== Saccharomyces cerevisiae SDT1 (Suppressor of disruption of TFIIS) ==

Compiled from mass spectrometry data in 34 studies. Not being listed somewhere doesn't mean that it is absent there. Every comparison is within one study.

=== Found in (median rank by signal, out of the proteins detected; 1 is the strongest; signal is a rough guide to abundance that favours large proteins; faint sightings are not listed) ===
• cultured cells; rank 1900 of 3500 (31 studies, middle half 1500 to 2300)

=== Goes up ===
• tryptophan-lacking vs tryptophan-containing medium, both in hydroxyurea — ymr1∆ inp53∆ mutant Saccharomyces cerevisiae cells — 2.5x (n=3)
• 42 °C for 60 min vs 25 °C, Hsf1-depleted Msn2/4-deleted cells — Saccharomyces cerevisiae cells — quantified only in Mutant pellet 42C (n=3)
• gid9 deletion vs wild type, both on ethanol — Saccharomyces cerevisiae cells — 4.3x (n=4)
• FAS2 promoter and 5' UTR swap vs wild type — baker's yeast cells — 1.6x (n=4)

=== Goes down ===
• tunicamycin (4 h) vs untreated — wild-type Saccharomyces cerevisiae cells grown in SCD medium — 1.5x (n=4)
• 37 °C for 60 min vs 25 °C, Hsf1-depleted Msn2/4-deleted cells — Saccharomyces cerevisiae cells — 2.4x (n=3)
• 2 h glycerol at 37°C vs glucose, wild type — Saccharomyces cerevisiae BY4741 cells — 1.5x (n=4)
• pho81 deletion vs wild type, both under phosphate starvation — Saccharomyces cerevisiae W303-derived yeast cells — 1.8x (n=3)
• atg13 pho81 double deletion vs wild type, both under phosphate starvation — Saccharomyces cerevisiae W303-derived yeast cells — 2.1x (n=3)
• atg13 pho81 double deletion vs wild type, both under nitrogen starvation — Saccharomyces cerevisiae W303-derived yeast cells — 1.6x (n=3)
• ethanol vs glucose as carbon source, wild type — Saccharomyces cerevisiae cells — 11x (n=4)
• prior heat shock vs no heat shock, 1 h glucose starvation — haploid Saccharomyces cerevisiae cells grown in SCD medium — 1.7x (n=4)
• prior heat shock vs no heat shock, 20 h glucose starvation — haploid Saccharomyces cerevisiae cells grown in SCD medium — 2.1x (n=4)